Protein abundance in activated mouse CD4 T cells, control and Rnmt conditional knockout pooled [1-294 of 4422]

Naive CD4 T cells were sorted from mouse lymph nodes and activated for 20 hours on plate-bound anti-CD3 and anti-CD28 antibodies, which mimics antigen recognition and drives cell growth and ribosome production. RNMT is the enzyme that adds the N7 methyl group to the guanosine cap of RNA polymerase II transcripts. Here it was deleted in T cells with CD4-Cre. Control and knockout cells are combined in this list, which therefore describes the activated CD4 T cell proteome in general.

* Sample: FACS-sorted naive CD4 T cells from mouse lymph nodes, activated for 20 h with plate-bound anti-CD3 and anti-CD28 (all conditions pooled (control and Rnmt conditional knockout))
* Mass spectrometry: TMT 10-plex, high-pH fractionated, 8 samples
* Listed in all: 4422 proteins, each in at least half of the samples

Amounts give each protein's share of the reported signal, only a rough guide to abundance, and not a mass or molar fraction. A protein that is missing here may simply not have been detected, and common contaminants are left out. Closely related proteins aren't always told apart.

1. Actin, cytoplasmic 1 (Actb/Actg1)	8600 ppm
2. Myosin-9 (Myh9)	6500 ppm
3. Plastin-2 (Lcp1)	6200 ppm
4. Histone H2B type 1-P (Hist1h2bp/H2bc12/H2bc3/…)	5600 ppm
5. Histone H4 (H4c1)	4600 ppm
6. Vimentin (Vim)	4400 ppm
7. Plectin (Plec)	3900 ppm
8. Histone H3.3 (H3-3a/H3c2/H3c1/…)	3700 ppm
9. Heterogeneous nuclear ribonucleoproteins A2/B1 (Hnrnpa2b1)	3600 ppm
10. Heat shock protein HSP 90-beta (Hsp90ab1)	3600 ppm
11. ATP synthase F(1) complex catalytic subunit beta, mitochondrial (Atp5f1b)	3600 ppm
12. Heat shock cognate 71 kDa protein (Hspa8)	3500 ppm
13. Pyruvate kinase PKM (Pkm)	3500 ppm
14. Alpha-actinin-4 (Actn4)	3400 ppm
15. Eukaryotic translation initiation factor 3 subunit A (Eif3a)	3200 ppm
16. Ubiquitin-ribosomal protein eS31 fusion protein (Rps27a/Uba52/Ubb/…)	3000 ppm
17. Heterogeneous nuclear ribonucleoprotein K (Hnrnpk)	2700 ppm
18. Moesin (Msn)	2700 ppm
19. Talin-1 (Tln1)	2700 ppm
20. Cytoplasmic dynein 1 heavy chain 1 (Dync1h1)	2700 ppm
21. Eukaryotic initiation factor 4A-I (Eif4a1)	2700 ppm
22. Tubulin beta-5 chain (Tubb5/Tubb2b/Tubb2a)	2600 ppm
23. Lamin-B1 (Lmnb1)	2500 ppm
24. Probable ATP-dependent RNA helicase DDX5 (Ddx5)	2500 ppm
25. Clathrin heavy chain 1 (Cltc)	2400 ppm
26. Filamin-A (Flna)	2300 ppm
27. Heterogeneous nuclear ribonucleoprotein A3 (Hnrnpa3)	2300 ppm
28. Heterogeneous nuclear ribonucleoprotein M (Hnrnpm)	2300 ppm
29. Elongation factor 2 (Eef2)	2300 ppm
30. Small ribosomal subunit protein uS3 (Rps3)	2200 ppm
31. Heterogeneous nuclear ribonucleoprotein A1 (Hnrnpa1)	2200 ppm
32. Spectrin alpha chain, non-erythrocytic 1 (Sptan1)	2200 ppm
33. Pre-mRNA-processing-splicing factor 8 (Prpf8)	2100 ppm
34. Serine/arginine-rich splicing factor 1 (Srsf1)	2100 ppm
35. ATP synthase F(1) complex subunit alpha, mitochondrial (Atp5f1a)	2100 ppm
36. ATP-dependent RNA helicase DDX3X (Ddx3x/D1Pas1)	2100 ppm
37. Fatty acid synthase (Fasn)	2000 ppm
38. Non-POU domain-containing octamer-binding protein (Nono)	1900 ppm
39. Annexin A6 (Anxa6)	1800 ppm
40. Spectrin beta chain, non-erythrocytic 1 (Sptbn1)	1800 ppm
41. Transitional endoplasmic reticulum ATPase (Vcp)	1800 ppm
42. Nucleolin (Ncl)	1800 ppm
43. U5 small nuclear ribonucleoprotein 200 kDa helicase (Snrnp200)	1800 ppm
44. Small ribosomal subunit protein RACK1 (Rack1)	1800 ppm
45. Protein disulfide-isomerase A3 (Pdia3)	1800 ppm
46. Receptor-type tyrosine-protein phosphatase C (Ptprc)	1700 ppm
47. Sodium/potassium-transporting ATPase subunit alpha-1 (Atp1a1)	1700 ppm
48. Multifunctional protein CAD (Cad)	1700 ppm
49. Tropomyosin alpha-3 chain (Tpm3)	1700 ppm
50. ATP-dependent RNA helicase A (Dhx9)	1700 ppm
51. Ubiquitin-like modifier-activating enzyme 1 (Uba1)	1600 ppm
52. Polyadenylate-binding protein 1 (Pabpc1)	1600 ppm
53. Tubulin alpha-1C chain (Tuba1c)	1600 ppm
54. Heat shock 70 kDa protein 4 (Hspa4)	1600 ppm
55. Nucleoprotein TPR (Tpr)	1600 ppm
56. Heat shock protein HSP 90-alpha (Hsp90aa1)	1600 ppm
57. T-complex protein 1 subunit gamma (Cct3)	1600 ppm
58. Coronin-1A (Coro1a)	1600 ppm
59. Importin subunit beta-1 (Kpnb1)	1600 ppm
60. T-complex protein 1 subunit delta (Cct4)	1600 ppm
61. Staphylococcal nuclease domain-containing protein 1 (Snd1)	1500 ppm
62. Lamin-B2 (Lmnb2)	1500 ppm
63. ATP-dependent RNA helicase DHX15 (Dhx15)	1500 ppm
64. Heterogeneous nuclear ribonucleoprotein U (Hnrnpu)	1500 ppm
65. Splicing factor 3B subunit 3 (Sf3b3)	1500 ppm
66. Microtubule-actin cross-linking factor 1, isoforms 1/2/3/4 (Macf1)	1400 ppm
67. Rho guanine nucleotide exchange factor 1 (Arhgef1)	1400 ppm
68. Actin-related protein 3 (Actr3)	1400 ppm
69. Alpha-actinin-1 (Actn1)	1400 ppm
70. Eukaryotic translation initiation factor 4B (Eif4b)	1400 ppm
71. Profilin-1 (Pfn1)	1400 ppm
72. DNA replication licensing factor MCM3 (Mcm3)	1400 ppm
73. Eukaryotic translation initiation factor 4 gamma 1 (Eif4g1)	1400 ppm
74. Fructose-bisphosphate aldolase A (Aldoa)	1400 ppm
75. H-2 class I histocompatibility antigen, K-B alpha chain (H2-K1)	1300 ppm
76. Valine--tRNA ligase (Vars1)	1300 ppm
77. Coactosin-like protein (Cotl1)	1300 ppm
78. T-complex protein 1 subunit alpha (Tcp1)	1300 ppm
79. Dedicator of cytokinesis protein 2 (Dock2)	1300 ppm
80. Elongation factor 1-alpha 1 (Eef1a1)	1300 ppm
81. DNA replication licensing factor MCM5 (Mcm5)	1300 ppm
82. Large ribosomal subunit protein uL4 (Rpl4)	1300 ppm
83. RNA binding motif protein, X-linked-like-1 (Rbmxl1)	1300 ppm
84. Matrin-3 (Matr3)	1300 ppm
85. T-complex protein 1 subunit theta (Cct8)	1300 ppm
86. Peptidyl-prolyl cis-trans isomerase A (Ppia)	1300 ppm
87. DNA damage-binding protein 1 (Ddb1)	1300 ppm
88. Prohibitin-2 (Phb2)	1300 ppm
89. SWI/SNF-related matrix-associated actin-dependent regulator of chromatin subfamily A member 5 (Smarca5)	1300 ppm
90. Small ribosomal subunit protein uS13 (Rps18)	1200 ppm
91. Splicing factor, proline- and glutamine-rich (Sfpq)	1200 ppm
92. Myb-binding protein 1A (Mybbp1a)	1200 ppm
93. DNA (cytosine-5)-methyltransferase 1 (Dnmt1)	1200 ppm
94. ADP/ATP translocase 2 (Slc25a5)	1200 ppm
95. Endoplasmic reticulum chaperone BiP (Hspa5)	1200 ppm
96. Small ribosomal subunit protein eS8 (Rps8)	1200 ppm
97. DNA replication licensing factor MCM6 (Mcm6)	1200 ppm
98. DNA replication licensing factor MCM2 (Mcm2)	1100 ppm
99. Bifunctional purine biosynthesis protein ATIC (Atic)	1100 ppm
100. Aspartate--tRNA ligase, cytoplasmic (Dars1)	1100 ppm
101. Coatomer subunit alpha (Copa)	1100 ppm
102. Nucleophosmin (Npm1)	1100 ppm
103. Rho GTPase-activating protein 45 (Arhgap45)	1100 ppm
104. E3 ubiquitin-protein ligase RNF213 (Rnf213)	1100 ppm
105. 26S proteasome regulatory subunit 7 (Psmc2)	1100 ppm
106. Septin-1 (Septin1)	1100 ppm
107. Large ribosomal subunit protein eL13 (Rpl13)	1100 ppm
108. ATP-citrate synthase (Acly)	1100 ppm
109. Pre-mRNA-processing factor 6 (Prpf6)	1100 ppm
110. Malate dehydrogenase, cytoplasmic (Mdh1)	1100 ppm
111. 14-3-3 protein epsilon (Ywhae)	1100 ppm
112. Actin-related protein 2 (Actr2)	1100 ppm
113. Stalled ribosome sensor GCN1 (Gcn1)	1100 ppm
114. Regulator of nonsense transcripts 1 (Upf1)	1100 ppm
115. Tyrosine-protein phosphatase non-receptor type 6 (Ptpn6)	1100 ppm
116. Structural maintenance of chromosomes protein 3 (Smc3)	1100 ppm
117. CCR4-NOT transcription complex subunit 1 (Cnot1)	1100 ppm
118. T-complex protein 1 subunit beta (Cct2)	1100 ppm
119. Chromodomain-helicase-DNA-binding protein 4 (Chd4)	1100 ppm
120. F-actin-capping protein subunit beta (Capzb)	1100 ppm
121. Thyroid hormone receptor-associated protein 3 (Thrap3)	1100 ppm
122. Proteasome subunit alpha type-6 (Psma6)	1100 ppm
123. CYFIP-related Rac1 interactor B (Cyrib)	1100 ppm
124. Prohibitin 1 (Phb1)	1000 ppm
125. Eukaryotic translation initiation factor 3 subunit B (Eif3b)	1000 ppm
126. Aconitate hydratase, mitochondrial (Aco2)	1000 ppm
127. DNA replication licensing factor MCM7 (Mcm7)	1000 ppm
128. Histone H2A type 1-H (H2ac12/H2ac15/Hist1h2af/…)	1000 ppm
129. Eukaryotic translation initiation factor 2 subunit 1 (Eif2s1)	1000 ppm
130. Small ribosomal subunit protein uS9 (Rps16)	1000 ppm
131. Dedicator of cytokinesis protein 8 (Dock8)	1000 ppm
132. Probable ATP-dependent RNA helicase DDX46 (Ddx46)	1000 ppm
133. Unconventional myosin-Ig (Myo1g)	1000 ppm
134. Hexokinase-1 (Hk1)	1000 ppm
135. Glyceraldehyde-3-phosphate dehydrogenase (Gapdh)	1000 ppm
136. Small ribosomal subunit protein eS1 (Rps3a)	990 ppm
137. Serine/threonine-protein phosphatase 2A catalytic subunit beta isoform (Ppp2cb/Ppp2ca)	990 ppm
138. Stress-70 protein, mitochondrial (Hspa9)	980 ppm
139. Serrate RNA effector molecule homolog (Srrt)	980 ppm
140. Clustered mitochondria protein homolog (Cluh)	980 ppm
141. Poly(rC)-binding protein 1 (Pcbp1)	970 ppm
142. Delta-1-pyrroline-5-carboxylate synthase (Aldh18a1)	970 ppm
143. Coiled-coil domain-containing protein 88B (Ccdc88b)	970 ppm
144. Transcription intermediary factor 1-beta (Trim28)	970 ppm
145. Small ribosomal subunit protein uS11 (Rps14)	960 ppm
146. RAS protein activator like-3 (Rasal3)	960 ppm
147. Formin-like protein 1 (Fmnl1)	950 ppm
148. 26S proteasome non-ATPase regulatory subunit 3 (Psmd3)	950 ppm
149. Heterogeneous nuclear ribonucleoprotein L (Hnrnpl)	940 ppm
150. Deoxynucleoside triphosphate triphosphohydrolase SAMHD1 (Samhd1)	940 ppm
151. Extended synaptotagmin-1 (Esyt1)	930 ppm
152. Eukaryotic translation initiation factor 3 subunit C (Eif3c)	920 ppm
153. Malate dehydrogenase, mitochondrial (Mdh2)	920 ppm
154. RNA cytosine C(5)-methyltransferase NSUN2 (Nsun2)	920 ppm
155. Acidic leucine-rich nuclear phosphoprotein 32 family member A (Anp32a)	910 ppm
156. L-lactate dehydrogenase A chain (Ldha)	910 ppm
157. Serine/arginine-rich splicing factor 2 (Srsf2)	900 ppm
158. Serine/threonine-protein phosphatase PP1-alpha catalytic subunit (Ppp1ca)	900 ppm
159. Cullin-associated NEDD8-dissociated protein 1 (Cand1)	900 ppm
160. Septin-7 (Septin7)	890 ppm
161. 60 kDa heat shock protein, mitochondrial (Hspd1)	890 ppm
162. GTPase IMAP family member 4 (Gimap4)	890 ppm
163. Eukaryotic translation initiation factor 3 subunit E (Eif3e)	890 ppm
164. Dynamin-2 (Dnm2)	890 ppm
165. Peptidyl-prolyl cis-trans isomerase FKBP4 (Fkbp4)	880 ppm
166. Elongation factor 1-gamma (Eef1g)	880 ppm
167. E3 ubiquitin-protein ligase UHRF1 (Uhrf1)	860 ppm
168. T-complex protein 1 subunit eta (Cct7)	860 ppm
169. FACT complex subunit SPT16 (Supt16h)	850 ppm
170. Rho guanine nucleotide exchange factor 2 (Arhgef2)	850 ppm
171. Arginine--tRNA ligase, cytoplasmic (Rars1)	850 ppm
172. Myosin regulatory light chain 12B (Myl12b/Myl9)	850 ppm
173. 2-oxoglutarate dehydrogenase complex component E1 (Ogdh)	840 ppm
174. SWI/SNF-related matrix-associated actin-dependent regulator of chromatin subfamily A member 4 (Smarca4)	840 ppm
175. Structural maintenance of chromosomes protein 1A (Smc1a)	840 ppm
176. Phosphoribosylformylglycinamidine synthase (Pfas)	840 ppm
177. ATP-dependent RNA helicase DDX39A (Ddx39a)	830 ppm
178. LIM and SH3 domain protein 1 (Lasp1)	830 ppm
179. Rho-associated protein kinase 1 (Rock1)	830 ppm
180. Methylthioribose-1-phosphate isomerase (Mri1)	820 ppm
181. Neutral alpha-glucosidase AB (Ganab)	820 ppm
182. Prolyl endopeptidase (Prep)	820 ppm
183. Cytokine receptor-like factor 3 (Crlf3)	820 ppm
184. Nuclear pore complex protein Nup93 (Nup93)	820 ppm
185. MICOS complex subunit Mic60 (Immt)	810 ppm
186. Tyrosine-protein kinase ZAP-70 (Zap70)	810 ppm
187. Heat shock protein 75 kDa, mitochondrial (Trap1)	810 ppm
188. Coatomer subunit beta' (Copb2)	800 ppm
189. E3 ubiquitin-protein ligase UBR4 (Ubr4)	800 ppm
190. ATP-binding cassette sub-family F member 1 (Abcf1)	800 ppm
191. Electrogenic aspartate/glutamate antiporter SLC25A12, mitochondrial (Slc25a12)	800 ppm
192. Serine/arginine repetitive matrix protein 2 (Srrm2)	800 ppm
193. Serine/threonine-protein phosphatase 2A 65 kDa regulatory subunit A alpha isoform (Ppp2r1a)	790 ppm
194. Kelch repeat and BTB domain-containing protein 11 (Kbtbd11)	790 ppm
195. Ras-related C3 botulinum toxin substrate 2 (Rac2/Rac1/Rac3)	790 ppm
196. Alpha-enolase (Eno1)	780 ppm
197. Structural maintenance of chromosomes flexible hinge domain-containing protein 1 (Smchd1)	780 ppm
198. NSFL1 cofactor p47 (Nsfl1c)	780 ppm
199. Annexin A7 (Anxa7)	770 ppm
200. Splicing factor 3B subunit 1 (Sf3b1)	770 ppm
201. Antigen peptide transporter 2 (Tap2)	770 ppm
202. Bifunctional glutamate/proline--tRNA ligase (Eprs1)	770 ppm
203. Integrin alpha-L (Itgal)	770 ppm
204. Nucleolar protein 56 (Nop56)	760 ppm
205. Transcription elongation factor SPT6 (Supt6h)	750 ppm
206. Large ribosomal subunit protein eL6 (Rpl6)	750 ppm
207. Tyrosine-protein kinase BAZ1B (Baz1b)	750 ppm
208. 26S proteasome regulatory subunit 8 (Psmc5)	750 ppm
209. DNA topoisomerase 2-beta (Top2b)	750 ppm
210. Adenylosuccinate synthetase isozyme 2 (Adss2)	740 ppm
211. Enhancer of mRNA-decapping protein 4 (Edc4)	740 ppm
212. Transcription elongation regulator 1 (Tcerg1)	740 ppm
213. Fermitin family homolog 3 (Fermt3)	740 ppm
214. E3 ubiquitin-protein ligase HECTD1 (Hectd1)	740 ppm
215. Annexin A11 (Anxa11)	740 ppm
216. Exosome complex exonuclease RRP44 (Dis3)	730 ppm
217. DNA (cytosine-5)-methyltransferase 3A (Dnmt3a)	730 ppm
218. DNA replication licensing factor MCM4 (Mcm4)	730 ppm
219. Heterogeneous nuclear ribonucleoprotein U-like protein 2 (Hnrnpul2)	730 ppm
220. Importin-5 (Ipo5)	730 ppm
221. Apoptotic chromatin condensation inducer in the nucleus (Acin1)	730 ppm
222. Isoleucine--tRNA ligase, cytoplasmic (Iars1)	720 ppm
223. Coronin-1B (Coro1b)	720 ppm
224. Eukaryotic translation initiation factor 4H (Eif4h)	720 ppm
225. E3 ubiquitin-protein ligase HUWE1 (Huwe1)	720 ppm
226. Lamina-associated polypeptide 2, isoforms alpha/zeta (Tmpo)	720 ppm
227. Large ribosomal subunit protein uL2 (Rpl8)	720 ppm
228. Leucine-rich PPR motif-containing protein, mitochondrial (Lrpprc)	720 ppm
229. Uridine 5'-monophosphate synthase (Umps)	720 ppm
230. Septin-9 (Septin9)	720 ppm
231. Large ribosomal subunit protein eL18 (Rpl18)	710 ppm
232. Heat shock protein 105 kDa (Hsph1)	710 ppm
233. E3 ubiquitin-protein ligase UBR5 (Ubr5)	710 ppm
234. Glutamate dehydrogenase 1, mitochondrial (Glud1)	710 ppm
235. Pre-mRNA-splicing factor SYF1 (Xab2)	710 ppm
236. Ubiquitin carboxyl-terminal hydrolase 9X (Usp9x)	710 ppm
237. 26S proteasome non-ATPase regulatory subunit 1 (Psmd1)	700 ppm
238. Cysteine--tRNA ligase, cytoplasmic (Cars1)	700 ppm
239. Dynamin-1-like protein (Dnm1l)	700 ppm
240. Ubiquitin carboxyl-terminal hydrolase 7 (Usp7)	700 ppm
241. RuvB-like 2 (Ruvbl2)	700 ppm
242. C-1-tetrahydrofolate synthase, cytoplasmic (Mthfd1)	700 ppm
243. 116 kDa U5 small nuclear ribonucleoprotein component (Eftud2)	700 ppm
244. Bifunctional phosphoribosylaminoimidazole carboxylase/phosphoribosylaminoimidazole succinocarboxamide synthetase (Paics)	700 ppm
245. Large ribosomal subunit protein uL16 (Rpl10/Rpl10l)	690 ppm
246. Glycerol-3-phosphate dehydrogenase, mitochondrial (Gpd2)	690 ppm
247. GTP-binding protein 4 (Gtpbp4)	690 ppm
248. Calpain-1 catalytic subunit (Capn1)	690 ppm
249. ELAV-like protein 1 (Elavl1)	690 ppm
250. Threonine--tRNA ligase 1, cytoplasmic (Tars1)	690 ppm
251. Transcription elongation factor SPT5 (Supt5h)	680 ppm
252. Large ribosomal subunit protein uL24 (Rpl26)	680 ppm
253. 26S proteasome non-ATPase regulatory subunit 6 (Psmd6)	680 ppm
254. Small ribosomal subunit protein uS15 (Rps13)	680 ppm
255. Metastasis-associated protein MTA2 (Mta2)	680 ppm
256. RNA-binding protein 14 (Rbm14)	680 ppm
257. Eukaryotic translation initiation factor 3 subunit G (Eif3g)	680 ppm
258. Nucleolar protein 58 (Nop58)	680 ppm
259. Stress-induced-phosphoprotein 1 (Stip1)	680 ppm
260. Protein transport protein Sec23B (Sec23b)	680 ppm
261. Ras GTPase-activating-like protein IQGAP1 (Iqgap1)	680 ppm
262. Glycine--tRNA ligase (Gars1)	680 ppm
263. S-adenosylmethionine synthase isoform type-2 (Mat2a)	680 ppm
264. DNA polymerase delta catalytic subunit (Pold1)	680 ppm
265. Sarcoplasmic/endoplasmic reticulum calcium ATPase 3 (Atp2a3)	670 ppm
266. Ras-related protein Rab-6A (Rab6a)	670 ppm
267. NAD-dependent malic enzyme, mitochondrial (Me2)	670 ppm
268. Endoplasmin (Hsp90b1)	670 ppm
269. Large ribosomal subunit protein eL27 (Rpl27)	670 ppm
270. 26S proteasome non-ATPase regulatory subunit 2 (Psmd2)	670 ppm
271. Nucleolar RNA helicase 2 (Ddx21)	670 ppm
272. Calreticulin (Calr)	660 ppm
273. Proteasome subunit beta type-1 (Psmb1)	660 ppm
274. Dipeptidyl peptidase 3 (Dpp3)	660 ppm
275. Heterogeneous nuclear ribonucleoprotein F (Hnrnpf)	660 ppm
276. Acetyl-CoA carboxylase 1 (Acaca)	650 ppm
277. 26S proteasome regulatory subunit 6A (Psmc3)	650 ppm
278. Cytochrome b-c1 complex subunit 2, mitochondrial (Uqcrc2)	650 ppm
279. Small ribosomal subunit protein eS4 (Rps4x)	650 ppm
280. Signal transducer and activator of transcription 1 (Stat1)	650 ppm
281. Cytochrome b-c1 complex subunit 1, mitochondrial (Uqcrc1)	650 ppm
282. Nucleolar transcription factor 1 (Ubtf)	650 ppm
283. Protein RCC2 (Rcc2)	650 ppm
284. Serine/threonine-protein kinase 10 (Stk10)	640 ppm
285. Serine/arginine-rich splicing factor 10 (Srsf10)	640 ppm
286. Importin-4 (Ipo4)	640 ppm
287. Protein DEK (Dek)	640 ppm
288. Small ribosomal subunit protein uS4 (Rps9)	640 ppm
289. Small subunit processome component 20 homolog (Utp20)	640 ppm
290. Gelsolin (Gsn)	640 ppm
291. DNA-directed RNA polymerase II subunit RPB2 (Polr2b)	630 ppm
292. Serine/arginine-rich splicing factor 6 (Srsf6)	630 ppm
293. Proliferation-associated protein 2G4 (Pa2g4)	630 ppm
294. Ezrin (Ezr)	630 ppm

The most abundant proteins are the leukocyte cytoskeleton (actin, non-muscle myosin-9, L-plastin, moesin, vimentin), histones, hnRNPs and translation factors. The pan-leukocyte phosphatase CD45 (Ptprc) is also prominent. Because half the material lacks RNMT, which lowers ribosomal protein levels after activation, ribosomal proteins may rank somewhat lower than in normal activated T cells.